== Mus musculus Vertnin (Vrtn) [Q3SYK4] ==

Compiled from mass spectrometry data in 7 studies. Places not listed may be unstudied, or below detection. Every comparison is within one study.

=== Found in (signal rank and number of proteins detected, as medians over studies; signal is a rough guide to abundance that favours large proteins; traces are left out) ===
- embryo: rank 2100 of 5700 (1 study)
- mini-oocytes: rank 2600 of 6000 (1 study)

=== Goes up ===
- mouse embryonic stem cells (E14TG2a) differentiated towards epiblast-like cells; 48 h of epiblast-like cell induction vs untreated: 10× (n=4)
- mouse embryonic stem cells (E14TG2a) differentiated towards epiblast-like cells; 72 h of epiblast-like cell induction vs untreated: 10× (n=4)
- epiblast-like cells differentiated for 48 h from mouse J1 embryonic stem cells vs naive mouse J1 embryonic stem cells cultured in 2i/LIF; epiblast-like cells (48 h differentiation) vs naive embryonic stem cells, both wild type: 9.4× (n=3)
- mouse embryonic stem cell-derived gastruloids; 48 h vs 0 h: 3.6× (n=3)
- mouse embryonic stem cell-derived gastruloids; 72 h vs 0 h: 6.2× (n=3)
- mouse embryonic stem cell-derived gastruloids; 96 h vs 0 h: 3.7× (n=3)
- mouse embryonic stem cell-derived gastruloids; 120 h vs 0 h: quantified only in 120 h (n=3)
- oocyte-like cells (mini-oocytes) induced in culture from mouse embryonic stem cells vs fully grown oocytes collected from ovaries of mice; 4F mini-oocytes (day 21) vs in vivo fully grown oocytes: 4× (n=3)
- oocyte-like cells (mini-oocytes) induced in culture from mouse embryonic stem cells vs fully grown oocytes collected from ovaries of mice; 8F mini-oocytes (day 21) vs in vivo fully grown oocytes: 3× (n=3)
- oocytes isolated from mouse ovaries; postnatal day 10 vs day 5: 2× (n=6)

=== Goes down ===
- mouse embryonic stem cells (E14TG2a) differentiated towards epiblast-like cells; 24 h of epiblast-like cell induction vs untreated: 3.2× (n=4)
- oocytes isolated from mouse ovaries; postnatal day 15 vs day 10: 6.6× (n=6)

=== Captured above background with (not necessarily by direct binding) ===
- anti-FLAG pull-downs from nuclear extract of mouse epiblast stem cells; MBD3-3xFLAG pull-down vs untagged control pull-down: quantified only in MBD3-FLAG (n=3)
- anti-FLAG pull-downs from nuclear extracts of mouse P19 cells expressing Trnp1; FLAG-Trnp1 pull-down vs untagged Trnp1 control: 20× (n=3)

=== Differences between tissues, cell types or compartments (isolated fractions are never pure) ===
- FACS-sorted cells from mouse embryonic stem cell-derived gastruloids; GFP-positive vs reporter-negative cells: 2× higher (n=3)
- FACS-sorted cells from mouse embryonic stem cell-derived gastruloids; RFP-positive vs reporter-negative cells: 2.1× higher (n=3)